== CL 18:2_18:2_20:3_22:6 ==

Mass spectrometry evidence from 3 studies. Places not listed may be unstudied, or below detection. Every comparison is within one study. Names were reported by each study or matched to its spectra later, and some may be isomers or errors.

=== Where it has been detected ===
- kidney (Mus musculus): 1 study
- cerebrum (Mus musculus): 1 study

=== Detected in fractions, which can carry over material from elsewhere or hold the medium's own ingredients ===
- skeletal muscle, mitochondria (Mus musculus): 1 study